# Protein VACUOLELESS1 (Os01g0666800), Oryza sativa [A0A0P0V678]

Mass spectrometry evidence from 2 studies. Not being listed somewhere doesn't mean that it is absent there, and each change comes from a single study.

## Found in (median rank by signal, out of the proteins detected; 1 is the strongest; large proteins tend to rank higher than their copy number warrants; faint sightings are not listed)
  leaf | rank 2500 of 7000 (2 studies, 2000 to 3000)
  seed | rank 2900 of 6000 (1 study)

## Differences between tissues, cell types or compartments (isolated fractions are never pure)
  seed vs leaf — Oryza sativa — 1.7-fold lower (n=3)